# Proximity partners of wild-type RAF1-TurboID versus GFP-TurboID in serum-starved human cells

RAF1 is a RAS-activated kinase that phosphorylates MEK1/2 in the ERK pathway. Human cultured cells carrying doxycycline-inducible wild-type RAF1 fused to TurboID, a fast biotin ligase that tags nearby proteins, were deprived of serum for 20 hours to quiet growth-factor signalling. Biotinylated proteins were isolated on streptavidin after a short biotin pulse and compared with a GFP-TurboID control treated the same way.

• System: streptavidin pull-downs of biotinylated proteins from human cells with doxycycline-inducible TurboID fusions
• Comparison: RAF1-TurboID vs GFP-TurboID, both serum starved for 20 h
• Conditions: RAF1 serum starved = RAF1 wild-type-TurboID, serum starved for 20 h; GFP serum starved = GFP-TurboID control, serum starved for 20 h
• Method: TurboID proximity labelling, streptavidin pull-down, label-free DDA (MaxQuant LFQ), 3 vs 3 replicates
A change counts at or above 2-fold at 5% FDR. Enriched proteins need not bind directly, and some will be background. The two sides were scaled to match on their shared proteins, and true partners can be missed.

Of 2505 proteins compared, 34 were enriched.

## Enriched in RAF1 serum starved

| gene | protein | fold change | replicates agreeing |
| --- | --- | --- | --- |
| RAF1 | RAF proto-oncogene serine/threonine-protein kinase | 11× | 3/3 |
| MRPS35 | Small ribosomal subunit protein mS35 | 8.2× | 3/3 |
| YWHAH | 14-3-3 protein eta | 7.2× | 3/3 |
| MAP2K1 | Dual specificity mitogen-activated protein kinase kinase 1 | 6.9× | 3/3 |
| CDC37 | Hsp90 co-chaperone Cdc37 | 6.3× | 3/3 |
| MRPS31 | Small ribosomal subunit protein mS31 | 6× | 3/3 |
| PTCD3 | Small ribosomal subunit protein mS39 | 5.9× | 3/3 |
| YWHAB | 14-3-3 protein beta/alpha | 5.7× | 3/3 |
| LYPLA2 | Acyl-protein thioesterase 2 | 5.5× | 3/3 |
| MRPS6 | Small ribosomal subunit protein bS6m | 5.4× | 3/3 |
| MRPS10 | Small ribosomal subunit protein uS10m | 5.3× | 3/3 |
| MRPS23 | Small ribosomal subunit protein mS23 | 5× | 3/3 |
| YWHAZ | 14-3-3 protein zeta/delta | 4.7× | 3/3 |
| MRPS25 | Small ribosomal subunit protein mS25 | 4.6× | 3/3 |
| MRPS27 | Small ribosomal subunit protein mS27 | 4.6× | 3/3 |
| YWHAE | 14-3-3 protein epsilon | 4.6× | 3/3 |
| TTC4 | Tetratricopeptide repeat protein 4 | 4.4× | 3/3 |
| MAP2K2 | Dual specificity mitogen-activated protein kinase kinase 2 | 4.3× | 3/3 |
| AIP | AH receptor-interacting protein | 4.3× | 3/3 |
| MRPS34 | Small ribosomal subunit protein mS34 | 3.8× | 3/3 |
| MRPS18B | Small ribosomal subunit protein mS40 | 3.7× | 3/3 |
| MRPS22 | Small ribosomal subunit protein mS22 | 3.7× | 3/3 |
| DAP3 | Small ribosomal subunit protein mS29 | 3.6× | 3/3 |
| YWHAG | 14-3-3 protein gamma | 3.3× | 3/3 |
| DNAJC12 | DnaJ homolog subfamily C member 12 | 2.6× | 3/3 |
| MRPS17 | Small ribosomal subunit protein uS17m | 2.5× | 3/3 |
| RADX | RPA-related protein RADX | 2.4× | 3/3 |
| MAPRE1 | Microtubule-associated protein RP/EB family member 1 | 2.3× | 3/3 |
| PFAS | Phosphoribosylformylglycinamidine synthase | 2.2× | 3/3 |

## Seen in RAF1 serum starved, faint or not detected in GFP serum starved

| gene | name | replicates detected |
| --- | --- | --- |
| TTC9C | Tetratricopeptide repeat protein 9C | 3/3 |
| SPG11 | Spatacsin | 3/3 |
| ZZEF1 | Zinc finger ZZ-type and EF-hand domain-containing protein 1 | 3/3 |
| MRPS33 | Small ribosomal subunit protein mS33 | 3/3 |
| REXO2 | Oligoribonuclease, mitochondrial | 3/3 |

MEK1 and MEK2, 14-3-3 proteins and the kinase co-chaperone CDC37 are among the strongest enrichments, as expected for RAF1. A striking share of the list consists of small-subunit mitochondrial ribosomal proteins (MRPS35, MRPS31, PTCD3 and others).